# A0A090XD06, Putative cathepsin b-like cysteine protease form 1 in Ixodes ricinus

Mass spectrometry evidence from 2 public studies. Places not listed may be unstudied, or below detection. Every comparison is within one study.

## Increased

  midgut of Ixodes ricinus nymphs | two days of feeding vs unfed | quantified only in 2 days fed (n=3)
  midgut of adult female Ixodes ricinus ticks | 3 days of feeding vs unfed | 3.1-fold (n=3)
  midgut of adult female Ixodes ricinus ticks | 5 days of feeding vs unfed | 3.5-fold (n=3)